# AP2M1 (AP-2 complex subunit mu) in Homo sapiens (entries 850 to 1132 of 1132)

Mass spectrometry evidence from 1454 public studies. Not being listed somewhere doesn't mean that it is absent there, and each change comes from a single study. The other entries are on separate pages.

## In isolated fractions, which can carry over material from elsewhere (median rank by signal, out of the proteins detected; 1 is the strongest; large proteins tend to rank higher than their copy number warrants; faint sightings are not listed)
• brain, extracellular vesicles  #210 of 2400 (2 studies, 190 to 230)
• glioblastoma cells, mitochondria-associated membranes  #370 of 7500 (1 study)
• ARPE-19 cells, late endosomes  #210 of 2400 (1 study)
• brain microvessels, microvessels  #180 of 1600 (1 study)
• engineered vascular tissue, ECM-enriched extract (guanidine)  #390 of 7800 (1 study)
• frontal cortex, extracellular matrix  #140 of 900 (1 study)
• vascular smooth muscle cells, extracellular vesicles  #290 of 3900 (1 study)
• MCF-7 cells, extracellular vesicles  #220 of 2100 (3 studies, 150 to 510)
• DiFi cells, extracellular nanoparticles  #180 of 1300 (1 study)
• cerebral cortex, sarkosyl-insoluble fraction  #210 of 1800 (1 study)
• HIPEC cells, extracellular vesicles (Homo sapiens with Human betaherpesvirus 5)  #240 of 2300 (1 study)
• HT-1197 cells, amyloid fraction  #190 of 1500 (1 study)
• brain, total lysate  #170 of 1100 (1 study)
• brain microvascular endothelial cells, extracellular vesicles  #260 of 2200 (2 studies, 220 to 300)
• PC-3 cells, membranes  #380 of 4600 (1 study)
• red blood cells, membranes  #190 of 1100 (1 study)
• frontal cortex, sarkosyl-insoluble fraction  #260 of 2100 (1 study)
• foreskin fibroblasts, cytoplasm  #460 of 5900 (1 study)
• kidney tubulointerstitium, extracellular matrix-enriched fraction  #240 of 1500 (1 study)
• PANC-1 cells, extracellular vesicles  #310 of 2500 (1 study)
• brain white matter, myelin  #430 of 4600 (1 study)
• MOLM-14 cells, extracellular vesicles  #340 of 2800 (1 study)
• glomerulus, extracellular matrix-enriched fraction  #220 of 1100 (1 study)
• brain, sarkosyl-insoluble fraction  #340 of 2500 (1 study)
• H1299 cells, nuclear inclusions  #390 of 3300 (1 study)
• iPSC-derived cardiac fibroblast matrix, decellularized extracellular matrix  #530 of 5700 (1 study)
• K562 cells, mitochondria insoluble fraction  #370 of 2700 (1 study)
• OVCAR-8 cells, cell surface  #260 of 1300 (1 study)
• cingulate gyrus, sarkosyl-insoluble fraction  #240 of 1100 (1 study)
• brain microvascular endothelial cells, extracellular vesicles (Homo sapiens with Escherichia coli)  #260 of 1200 (1 study)
• PLB-985 cells, extracellular vesicles (Homo sapiens with Aspergillus fumigatus)  #290 of 1500 (1 study)
• fibroblasts, nucleus  #610 of 6600 (1 study)
• liver, microsomes  #480 of 3800 (1 study)
• fibroblasts, nucleus (Homo sapiens with Murine respirovirus)  #630 of 6600 (1 study)
• fetal cortex cerebroids, soluble ECM fraction  #410 of 2800 (1 study)
• SK-BR-3 cells, membranes  #390 of 2500 (1 study)
• HCT116 cells, membranes  #500 of 3800 (1 study)
• engineered vascular tissue, soluble extract  #730 of 8100 (1 study)
• breast adipose tissue, extracellular vesicles  #390 of 2300 (1 study)
• K562 cells, NP-40-soluble fraction  #610 of 5400 (1 study)
• MCF-12F cells, mitochondria  #380 of 2100 (1 study)
• LAPC-4 cells, extracellular vesicles  #620 of 5600 (1 study)
• substantia nigra, synaptosomes  #270 of 1100 (1 study)
• A549 cells, culture medium  #320 of 1400 (1 study)
• middle frontal gyrus, membranes  #350 of 1700 (1 study)
• K562 cells, lysosomes  #520 of 3700 (1 study)
• amniotic fluid, extracellular vesicles  #540 of 4100 (2 studies, 540 to 560)
• rhabdomyosarcoma cells, membranes  #570 of 4500 (1 study)
• prefrontal cortex, large extracellular vesicles  #280 of 1100 (1 study)
• AGS cells, extracellular vesicles  #320 of 1400 (1 study)
• keratinocytes, integrin adhesion complexes  #330 of 1500 (1 study)
• frontal cortex, aggregate-depleted supernatant  #340 of 1500 (1 study)
• COLO 205 cells, extracellular vesicles  #410 of 2100 (1 study)
• NBL-S cells, plasma membrane  #620 of 4800 (1 study)
• NLF cells, plasma membrane  #590 of 4300 (1 study)
• retinal pigment epithelium, mitochondria-enriched fraction  #590 of 4100 (1 study)
• AGS cells, extracellular vesicles (Homo sapiens with Helicobacter pylori)  #360 of 1600 (1 study)
• placenta, extracellular matrix  #300 of 1100 (1 study)
• breast fibroblasts, extracellular vesicles  #320 of 1100 (1 study)
• HUVEC, culture medium  #530 of 3100 (1 study)
• PNT2 cells, membranes  #520 of 3000 (1 study)
• BEAS-2B cells, nucleus  #580 of 3600 (1 study)
• retina, extracellular vesicles  #350 of 1300 (1 study)
• Brodmann area 39 cortex, sarkosyl-insoluble fraction  #340 of 1200 (1 study)
• Huh7 cells, nucleus  #640 of 4200 (1 study)
• kidney organoids, cellular fraction  #630 of 4100 (1 study)
• myoblasts, membranes  #550 of 3000 (1 study)
• PLB-985 cells, extracellular vesicles  #400 of 1500 (1 study)
• cancer-associated fibroblasts, culture medium  #660 of 4100 (1 study)
• SK-N-BE(2)-C cells, plasma membrane  #720 of 4900 (1 study)
• blood plasma, depleted of abundant proteins  #620 of 3500 (2 studies, 240 to 1000)
• hippocampus, RIPA buffer extract  #680 of 4200 (1 study)
• pancreatic cancer cell lines, culture medium  #680 of 4100 (1 study)
• MDA-MB-231 cells, extracellular vesicles  #480 of 2100 (1 study)
• kidney organoids, extracellular matrix  #630 of 3500 (1 study)
• HL-60 cells, SMA-resistant membranes  #400 of 1400 (1 study)
• HEK293T cells, microsomes  #860 of 6400 (1 study)
• HEK293 cells, mitochondria  #770 of 5200 (4 studies, 560 to 1100)
• RPE1 cells, chromatin  #740 of 4600 (1 study)
• U2OS cells, microtubule-enriched residue  #590 of 2800 (1 study)
• HCT116 cells, extracellular vesicles  #470 of 1800 (1 study)
• HEK293T cells, extracellular vesicles  #710 of 4200 (1 study)
• HEK293F cells, nucleus  #790 of 5100 (1 study)
• ARPE-19 cells, extracellular vesicles  #460 of 1700 (1 study)
• iPSC-derived cortical neurons, insoluble fraction  #640 of 3200 (1 study)
• ASC52telo cells, extracellular vesicles  #700 of 3700 (1 study)
• NCCIT cells, membranes  #670 of 3400 (1 study)
• NB-EBC1 cells, plasma membrane  #820 of 5000 (1 study)
• HEK293 cells, polysome fractions 9-10  #620 of 2900 (1 study)
• MDA-MB-231 cells, nucleus  #790 of 4600 (1 study)
• virions (Human betaherpesvirus 5 with Homo sapiens)  #620 of 2800 (1 study)
• trophectoderm stem cells, nanovesicles  #540 of 2100 (1 study)
• trophectoderm stem cells, extracellular vesicles  #570 of 2300 (1 study)
• liver, low-speed pellet  #720 of 3600 (1 study)
• HCT116 cells, nucleus  #620 of 2700 (3 studies, 520 to 760)
• L363 cells, cell surface  #660 of 3000 (1 study)
• neuroblastoma xenograft, plasma membrane  #800 of 4300 (1 study)
• AMO-1 cells, cell surface  #640 of 2600 (1 study)
• MDA-MB-231 cells, membranes  #830 of 4300 (1 study)
• MRC-5 cells, membranes  #670 of 2800 (1 study)
• RPMI 8226 cells, cell surface  #750 of 3400 (1 study)
• Caco-2 cells, membranes  #660 of 2600 (1 study)
• lung cancer cell lines, culture medium  #830 of 4100 (1 study)
• C91/PL cells, virions (Homo sapiens with Human T-lymphotropic virus 1)  #600 of 2100 (1 study)
• iPSC-derived astrocytes, extracellular vesicles (Homo sapiens with JC polyomavirus)  #790 of 3600 (1 study)
• ascites, extracellular vesicles  #720 of 2900 (1 study)
• MCF10A cells, extracellular vesicles  #600 of 2100 (1 study)
• HEK293F cells, cytoplasm  #1000 of 5700 (1 study)
• myotubes, culture medium  #660 of 2500 (1 study)
• blood plasma, extracellular vesicles  #650 of 2300 (2 studies, 540 to 760)
• colorectal cancer cell lines, culture medium  #860 of 4100 (1 study)
• SiHa cells, cytoplasm  #620 of 2200 (1 study)
• IMR-5 cells, plasma membrane  #900 of 4500 (1 study)
• iPSC-derived astrocytes, extracellular vesicles  #820 of 3600 (1 study)
• MDA-MB-231 cells, culture medium  #730 of 2800 (2 studies, 700 to 770)
• Huh7 cells, cytoplasm  #1100 of 5700 (1 study)
• ARH-77 cells, cell surface  #700 of 2500 (1 study)
• LNCaP cells, extracellular vesicles  #890 of 3800 (1 study)
• K562 cells, mitochondria  #810 of 3100 (1 study)
• SUP-B15 cells, cell surface  #700 of 2300 (1 study)
• HBEC34-KT cells, culture medium  #1000 of 5000 (1 study)
• SH-SY5Y cells, plasma membrane  #1000 of 4600 (1 study)
• KM12L4a cells, culture medium  #770 of 2700 (1 study)
• BLaER1 cells, chromatin  #1000 of 4800 (1 study)
• U2OS cells, nucleus  #840 of 3100 (1 study)
• SH-SY5Y cells, mitochondria  #830 of 3000 (1 study)
• NGP cells, plasma membrane  #1100 of 5500 (1 study)
• Jurkat cells, extracellular vesicles  #990 of 4100 (2 studies, 920 to 1100)
• plasma cells, cell surface  #930 of 3500 (1 study)
• HEK293F cells, microsomes  #960 of 3500 (1 study)
• HEK293 cells, nucleoplasm  #1000 of 4000 (1 study)
• BEAS-2B cells, cytoplasm  #1100 of 3800 (1 study)
• fibroblasts, cytosol  #1400 of 6100 (1 study)
• retina, RIPA buffer extract  #1300 of 4600 (1 study)
• SK-N-AS cells, plasma membrane  #1300 of 4400 (1 study)
• fibroblasts, cytosol (Homo sapiens with Murine respirovirus)  #1500 of 5900 (1 study)
• naive pluripotent stem cells, chromatin  #1500 of 5600 (1 study)
• IMR-90 cells, soluble fraction  #1900 of 7100 (1 study)

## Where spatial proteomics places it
• plasma membrane  MRC-5 cells, fibroblasts, HEK293 cells, SGBS preadipocytes, iNeurons
• mitochondrion (UniProt gives cell membrane and membrane)  NCI-H1568 cells, NCI-H1975 cells, NCI-H2009 cells

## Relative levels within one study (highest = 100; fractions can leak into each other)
• thyroid cancer cells 100, kidney cancer cell lines 68, central nervous system cancer cell lines 68, biliary tract cancer cell lines 63, down to bone cancer cell lines 30
• PC-3 cells 100, ABC-1 cells 26, RERF-LC-KJ cells 21
• hCMEC/D3 cells plasma membrane 100, HBMEC/ciB cells plasma membrane 76, hCMEC/D3 cells crude membranes 48, HBMEC/ciB cells crude membranes 42
• hepatic stellate cells 100, liver sinusoidal endothelial cells 92, Kupffer cells 85, hepatocytes 39
• foreskin fibroblasts 100, embryoid bodies 64, induced pluripotent stem cells 54
• TOM-1 cells cell surface 100, SUP-B15 cells cell surface 95, EBV B lymphoblastoid cells cell surface 75, SEM cells cell surface 74, down to BV-173 cells cell surface 31
• UT-7 cells 100, KG-1a cells 95, MV4-11 cells 91, MOLM-13 cells 87, down to PLB-985 cells 42
• RPMI-7951 cells 100, G-361 cells 75, SK-MEL-3 cells 69, SK-MEL-1 cells 51, down to A375 cells 46
• foreskin fibroblasts 100, embryonic stem cells 51, 2102Ep cells 32
• HFE cells 100, NUGC cells 78, MKN cells 37
• fractions of trophectoderm stem cells: extracellular vesicles 100, nanovesicles 87, whole 39
• stromal vascular fraction 100, white adipose tissue 53, adipocytes 49
• RPE1 cells 100, U2OS cells 81, HCT116 cells 59, HEK293T cells 44
• SNU-182 cells 100, SNU-387 cells 95, PH5CH hepatocytes 73, HLF cells 69, down to HuH-6 cells 48
• SNU-182 cells 100, SNU-387 cells 94, PH5CH cells 72, PH5CH-LTm cells 72, down to Huh-6 cells 48
• NCI-H1975 cells culture medium 100, NCI-H1437 cells culture medium 94, NCI-H23 cells culture medium 48
• SK-OV-3 cells 100, KURAMOCHI cells 89, IGROV1 cells 72, OVSAHO cells 63, down to NIH:OVCAR-3 cells 32
• bone marrow reticulocytes 100, reticulocytes 33, red blood cells 6
• fractions of HEK293T cells: microsomes 100, whole 64, REEP5-positive ER membrane vesicles 56
• fractions of MDA-MB-231 cells: motile vesicles 100, blebbisomes 76, small extracellular vesicles 67, large extracellular vesicles 46

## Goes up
• human ASC/TERT1 adipose-derived mesenchymal stem cells carrying an empty vector; osteogenic induction for 14 days vs growth medium (day 0), mock control cells: 1.5-fold (n=3)
• human bone marrow reticulocytes vs human circulating reticulocytes isolated from peripheral blood; bone marrow (immature) reticulocytes vs circulating reticulocytes: 2.9-fold (n=4)
• 10-week cortical organoids differentiated from human induced pluripotent stem cells vs human induced pluripotent stem cells (UCLiOO017-A-1 line); cortical organoids (IDMA medium) vs undifferentiated iPSCs: 4-fold (n=3)
• 10-week cortical organoids differentiated from human induced pluripotent stem cells vs human induced pluripotent stem cells (UCLiOO017-A-1 line); cortical organoids (BrainPhys medium) vs undifferentiated iPSCs: 3.4-fold (n=3)
• cultured human cells; FBL knockdown vs scrambled control, 48 h: 1.3-fold (n=3)
• cultured human cells; FBL knockdown vs scrambled control, 96 h: 1.4-fold (n=3)
• human neural stem cells differentiated in culture for 14 days vs human neural stem cells in culture; 14 days of differentiation (PBS) vs undifferentiated: 1.8-fold (n=3)
• human neocortex-derived neuroepithelial stem cell cultures; 30 days of differentiation vs undifferentiated stem cells: 1.7-fold (n=3)
• human neocortex-derived neuroepithelial stem cell cultures; 60 days of differentiation vs undifferentiated stem cells: 2-fold (n=3)
• human neocortex-derived neuroepithelial stem cell cultures; 90 days of differentiation vs undifferentiated stem cells: 1.9-fold (n=3)
• FACS-sorted erythroid cells from in vitro differentiation of human CD34+ hematopoietic stem and progenitor cells; orthochromatic stage vs polychromatophilic stage: 1.5-fold (n=4)
• human HCC827 lung adenocarcinoma cells; gefitinib-resistant HCC827/GR vs parental HCC827: 1.6-fold (n=3)
• human HEK293 Flp-In T-REx cells; ATP5MG-tFT vs ILE-Deg-tFT expression: 1.5-fold (n=4)
• extracellular vesicles from human HEK-293T cells; TSPAN3 overexpression vs CD63 overexpression: 2.4-fold (n=3)
• human HEK293T cells; MG132 vs DMSO in cysteine-free medium: 2-fold (n=4)
• human induced pluripotent stem cells undergoing hepatogenic differentiation; day 20 of HC3X differentiation vs day 0 undifferentiated: 1.6-fold (n=4)
• human HepG2 cells; simvastatin (25 µM, 48 h) vs vehicle control: quantified only in simvastatin (n=3, technical repeats)
• human HL-60 acute myeloid leukemia cells; venetoclax-azacitidine resistant subline vs parental: 1.5-fold (n=4)
• induced hepatocytes differentiated from human iPSCs in culture vs human induced pluripotent stem cells; induced hepatocytes vs iPSCs, both control: 1.9-fold (n=5)
• human hiPSC-derived Ngn2-induced neurons vs human hiPSCs; Ngn2-induced neurons (18 days) vs hiPSCs: 2-fold (n=2)
• H9 human embryonic stem cells differentiating into induced neurons by NGN2 induction; day 2 vs day 0 of neuronal differentiation: 1.3-fold (n=2)
• H9 human embryonic stem cells differentiating into induced neurons by NGN2 induction; day 4 vs day 0 of neuronal differentiation: 1.5-fold (n=2)
• H9 human embryonic stem cells differentiating into induced neurons by NGN2 induction; day 6 vs day 0 of neuronal differentiation: 1.6-fold (n=2)
• H9 human embryonic stem cells differentiating into induced neurons by NGN2 induction; day 8 vs day 0 of neuronal differentiation: 1.3-fold (n=2); this study has 2 more such comparisons
• human iPSC-derived NGN2-induced glial-free excitatory neurons (igNeurons) differentiated from iPSCs; 9 days of differentiation vs undifferentiated iPSCs: 2-fold (n=3)
• human iPSC-derived NGN2-induced glial-free excitatory neurons (igNeurons) differentiated from iPSCs; day 40 neurons vs undifferentiated iPSCs: 3.5-fold (n=3)
• human iPSC-derived cells carrying doxycycline-inducible NGN2, cultured feeder-free; day 14 of neuronal induction vs undifferentiated iPSCs: 1.6-fold (n=3)
• human iPSC-derived endothelial cells vs human induced pluripotent stem cells; iPSC-derived endothelial cells (day 21) vs undifferentiated iPSCs: 1.7-fold (n=3)
• human KOLF2.1J iPSCs differentiated into neurons in culture; day 7 of neuronal differentiation vs undifferentiated iPSCs: 1.5-fold (n=5)
• human KOLF2.1J iPSCs differentiated into neurons in culture; day 10 of neuronal differentiation vs undifferentiated iPSCs: 2.1-fold (n=5)
• human KOLF2.1J iPSCs differentiated into neurons in culture; day 14 of neuronal differentiation vs undifferentiated iPSCs: 2.5-fold (n=5)
• human KOLF2.1J iPSCs differentiated into neurons in culture; day 21 of neuronal differentiation vs undifferentiated iPSCs: 2.7-fold (n=5)
• human KOLF2.1J iPSCs differentiated into neurons in culture; day 28 of neuronal differentiation vs undifferentiated iPSCs: 3-fold (n=5)
• human Ff-I01 iPSCs differentiated into hepatocyte-like cells in 2D culture; day 11 of differentiation vs day 0 iPSCs: 1.4-fold (n=3)
• human Ff-I01 iPSCs differentiated into hepatocyte-like cells in 2D culture; day 13 of differentiation vs day 0 iPSCs: 1.6-fold (n=3)
• human Ff-I01 iPSCs differentiated into hepatocyte-like cells in 2D culture; day 17 of differentiation vs day 0 iPSCs: 2.1-fold (n=2)
• human Ff-I01 iPSCs differentiated into hepatocyte-like cells in 2D culture; day 21 of differentiation vs day 0 iPSCs: 1.7-fold (n=3)
• human jejunal enteroids derived from adult stem cells; basal-out suspension culture vs Matrigel culture, both in differentiation medium for 6 days: 1.6-fold (n=4)
• human jejunal enteroids derived from adult stem cells; apical-out suspension culture vs Matrigel culture, both in differentiation medium for 6 days: 1.7-fold (n=4)
• RIPA-insoluble protein fraction of human liver tissue; severe alcohol-related hepatitis vs healthy liver: 4-fold (n=11)
• human LUHMES cells differentiated towards neurons in culture; day 15 of differentiation vs day 0, wild type: 3.3-fold (n=3)
• airway cells laser-microdissected from human lung tissue sections; fibrotic honeycomb airways vs non-fibrotic control airways: 1.5-fold (n=6)
• human MDA-MB-231 breast cancer cells; palbociclib (7 days) vs DMSO, in serum-containing medium: 1.8-fold (n=2)
• human MDA-MB-231 breast cancer cells; palbociclib (7 days) vs DMSO, serum-free medium for the last 24 h: 1.6-fold (n=3)
• formalin-fixed paraffin-embedded pancreas tissue from people; pancreatic ductal adenocarcinoma vs normal: 1.6-fold (n=9)
• human PaTu-8988T pancreatic cancer cells; 5 uM brequinar (24 h) vs DMSO: 1.3-fold (n=3)
• human PC3 prostate cancer cells vs human RWPE-1 benign prostate epithelial cells; PC3 prostate cancer cells vs benign RWPE-1 cells, both in MEM: 1.7-fold (n=3)
• human ReNcell neural stem cells differentiated into neurons; day 8 vs day 0 of neuronal induction, 2D culture: 1.4-fold (n=2)
• human ReNcell neural stem cells differentiated into neurons; day 18 vs day 0 of neuronal induction, 3D culture: 1.5-fold (n=2)
• human SH-SY5Y neuroblastoma cells; retinoic acid (7 days) vs vehicle: 1.6-fold (n=3)
• human SH-SY5Y neuroblastoma cells; differentiated vs undifferentiated, wild type: 1.7-fold (n=3)
• human SH-SY5Y neuroblastoma cells; FT671 vs DMSO, undifferentiated: 1.6-fold (n=3)
• human SH-SY5Y neuroblastoma cells; retinoic acid in 10% FBS for 6 days vs undifferentiated: 1.6-fold (n=3)
• human SH-SY5Y neuroblastoma cells; retinoic acid then retinoic acid plus TPA in 10% FBS for 6 days vs undifferentiated: 1.5-fold (n=3)

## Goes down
• human A549 lung carcinoma cells (lysate); actinomycin D + nutlin-3a vs untreated: 3-fold (n=3)
• primary human brain astrocytes cultured from healthy cortical tissue; SARS-CoV-2 infection vs mock: 1.4-fold (n=3)
• primary human brain astrocytes cultured from healthy cortical tissue; HIV-1 and SARS-CoV-2 co-infection vs mock: 1.4-fold (n=3)
• conditioned medium of human DiFi colorectal cancer cells; 3D bioreactor vs 2D plate culture, exomeres: 24-fold (n=3)
• conditioned medium of human DiFi colorectal cancer cells; 3D bioreactor vs 2D plate culture, supermeres: quantified only in Supermere 2D (n=3)
• human HEK293T cells; MARCHF6 knockout vs non-targeting control: 1.4-fold (n=3)
• human Huh7 hepatoma cells; MERS-CoV infection (24 h) vs mock: 1.5-fold (n=3)
• lysosomes isolated by Lyso-IP from human K562 CRISPRi cells (total lysosomal extract); ATP6V1E1 knockdown vs non-targeting control: 1.8-fold (n=3)
• immortalized human KM155C25 skeletal muscle satellite cells; differentiation day 4 (96 h) vs proliferating myoblasts (day -1): 1.3-fold (n=3)
• surgically resected lung tissue from lung adenocarcinoma patients; lung adenocarcinoma vs matched adjacent normal lung: 2.3-fold (n=22)
• membrane proteins from human lung adenocarcinoma cell lines; CL1-5 cell line vs CL1-0 cell line: 3.6-fold (n=3)
• in vitro polarized macrophages derived from blood monocytes of healthy donors; M1 polarization (LPS + IFN-gamma) vs M2 polarization (IL-4 + IL-13): 1.8-fold (n=3)
• primary human myotubes differentiated in culture from skeletal muscle myoblasts in serum-free medium; day 10 vs day 1 of differentiation, with IGF1: 1.5-fold (n=4)
• human erythrocytes isolated from peripheral blood vs human circulating reticulocytes isolated from peripheral blood; erythrocytes vs circulating reticulocytes: 5-fold (n=4)
• urothelial bladder cancer tissue from patients; stage T1 grade 2-3 vs stage Ta grade 1 tumours: 1.9-fold (n=6)
• tissue-engineered human veins; reconditioning with whole blood vs decellularized: 1.5-fold (n=15)

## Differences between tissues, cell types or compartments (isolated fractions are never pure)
• Homo sapiens; embryonal carcinoma cells vs foreskin fibroblasts: 2.6-fold lower (n=3)
• Homo sapiens A549 cells; late vs early endosomes, infected without amphotericin B: 2.5-fold lower (n=3)
• Homo sapiens; primary adipocytes vs stromal vascular fraction: 1.9-fold lower (n=7)
• extracellular vesicles isolated by density gradient from postmortem brain tissue of individuals with Alzheimer's disease; density fraction 8 vs fraction 1: 1.9-fold higher (n=5)
• archival FFPE triple-negative breast cancer tissue, laser-microdissected cellular neighborhoods; immune-enriched vs tumor-enriched cellular neighborhood: 1.9-fold higher (n=4)
• Homo sapiens; cancer-associated fibroblasts vs cancer cell lines: 2.3-fold higher (n=3)
• Homo sapiens; CD8+ T cells vs B cells: 1.7-fold higher (n=4)
• cortical brain tissue of healthy adult humans; isolated cerebral vessels vs bulk cortical tissue: 2.3-fold lower (n=4)
• conditioned medium of human DiFi colorectal cancer cells; supermeres vs extracellular vesicle pellet, 2D culture: 2.5-fold lower (n=3)
• conditioned medium of human DiFi colorectal cancer cells; exomeres vs extracellular vesicle pellet, 3D culture: 10-fold lower (n=3)
• conditioned medium of human DiFi colorectal cancer cells; supermeres vs extracellular vesicle pellet, 3D culture: quantified only in EV pellet 3D (n=3)
• Homo sapiens; embryonic stem cells vs foreskin fibroblasts: 1.8-fold lower (n=3)
• Homo sapiens; fibroblasts vs embryonic stem cells: 2.7-fold higher (n=3)
• Homo sapiens; fibroblasts vs iPSCs: 1.9-fold higher (n=3)
• Homo sapiens; foreskin fibroblasts vs H9 embryonic stem cells: 1.6-fold higher (n=3)
• Homo sapiens; foreskin fibroblasts vs HS980 embryonic stem cells: 1.6-fold higher (n=3)
• Homo sapiens foreskin fibroblasts; nuclear vs cytoplasmic fraction, mock-infected: 3.4-fold higher (n=3)
• Homo sapiens; tumor cell regions vs cancer-associated fibroblast regions: 1.6-fold lower (n=3)
• Homo sapiens HBMEC/ciB cells; plasma membrane vs crude membrane in HBMEC/ciB cells: 1.7-fold higher (n=3)
• Homo sapiens hCMEC/D3 cells; plasma membrane vs crude membrane in hCMEC/D3 cells: 2-fold higher (n=3)
• Homo sapiens HEK293F cells; nuclear fraction vs cytoplasmic fraction: 1.6-fold higher (n=4)
• human HEK293T cells expressing cleavable epitope-tagged REEP5; microsomes vs cell lysate: 1.5-fold higher (n=3)
• Homo sapiens; hepatic stellate cells vs hepatocytes: 2.7-fold higher (n=3)
• Homo sapiens; HT-29 cells vs iPSCs: 1.3-fold lower (n=3)
• Homo sapiens; KURAMOCHI vs NIHOVCAR3 cells: 2.7-fold higher (n=6)
• Homo sapiens; KURAMOCHI vs CAOV3 cells: 1.5-fold higher (n=6)
• Homo sapiens; liver sinusoidal endothelial cells vs hepatocytes: 2.4-fold higher (n=3)
• Homo sapiens; MCF-7 vs HEK293 cells: 3-fold higher (n=3)
• extracellular vesicles from human MDA-MB-231 breast cancer cells; MoVes vs small EVs: 1.5-fold higher (n=3)
• human neural stem cells; nucleus vs cytosol: 1.5-fold higher (n=4)
• Homo sapiens; stroma vs tumor epithelium: 1.5-fold higher (n=15)
• Homo sapiens; PC3 vs 22RV1 cells, both vehicle controls in full medium: 5.2-fold higher (n=2)
• Homo sapiens; SCC-25 cells vs HSC-6 cells: 2.6-fold higher (n=3)
• human SW480 colorectal cancer cells; small extracellular vesicles vs cell lysate: 2-fold higher (n=3)
• human SW480 colorectal cancer cells; large extracellular vesicles vs cell lysate: 1.7-fold higher (n=3)
• human SW480 colorectal cancer cells; small membrane-bound remnants vs cell lysate: 2.6-fold higher (n=3)
• human SW620 colorectal cancer cells; small membrane-bound remnants vs cell lysate: 1.8-fold higher (n=3)
• Homo sapiens trophectoderm stem cells; extracellular vesicles vs whole cell lysate: 2.7-fold higher (n=6)
• Homo sapiens; whole adipose tissue vs stromal vascular fraction: 1.8-fold lower (n=7)
• laser-microdissected formalin-fixed post-mortem human brain tissue; white matter vs cortex in control brain: 1.7-fold lower (n=3)

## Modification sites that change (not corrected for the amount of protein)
• K224 ubiquitination (GlyGly-Lys) (Q96CW1): human A549-ACE2 cells; SARS-CoV-2 infection (24 h) vs mock: 2.5-fold higher (n=4)
• K224 GlyGly(K) remnant of ubiquitin and ISG15 conjugation (Q96CW1): lipid droplets isolated from oleic acid-treated, Mycobacterium tuberculosis-infected human THP-1 macrophages; ISG15 knockdown vs control: 2.5-fold lower (n=3)
• K224 ubiquitination (GlyGly on lysine) (Q96CW1): human TMD8 B-cell lymphoma cells; CSK inhibitor (5 min) vs DMSO: 1.9-fold higher (n=2)
• K410 ubiquitylation (GlyGly on lysine) (Q96CW1): left atrial appendage tissue of patients undergoing cardiac valve surgery; atrial fibrillation vs sinus rhythm: 1.8-fold higher (n=3)
• S236 phosphorylation (Q96CW1): human D425 medulloblastoma cells; Prostetin (250 nM, 1 h) vs DMSO, both stimulated with bFGF: 1.4-fold lower (n=3)
• T156 phosphorylation (Q96CW1): washed blood platelets from healthy adult volunteers; CRP-XL (10 µg/ml, 5 min) vs resting: 1.7-fold higher (n=5)
• T156 phosphorylation (Q96CW1): human DLD-1 cells; 10% serum (10 min) vs untreated: 1.8-fold lower (n=4)
• T156 phosphorylation (Q96CW1): human OVCAR5 ovarian cancer cells; cisplatin for 24 h vs untreated, V5 control cells: 2.4-fold lower (n=4)
• T156 phosphorylation (Q96CW1): human OVCAR5 ovarian cancer cells; cisplatin for 24 h vs untreated, V5-CT45 cells: 3.8-fold lower (n=4)
• T156 phosphorylation (Q96CW1): human PANC-1 pancreatic carcinoma cells; vvDD-IL2 vaccinia virus infection vs mock: 1.5-fold lower (n=4)
• T156 phosphorylation (Q96CW1): differentiated human SGBS adipocytes at day 12; 2 µM rosiglitazone vs solvent control: 2.2-fold higher (n=4)
• T156 phosphorylation (Q96CW1): differentiated human SGBS adipocytes at day 12 vs human SGBS preadipocytes; differentiated adipocytes (solvent) vs preadipocytes: 43-fold higher (n=4)
• T229 phosphorylation (Q96CW1): human PANC-1 pancreatic carcinoma cells; vvDD-IL2 vaccinia virus infection vs mock: 1.3-fold lower (n=4)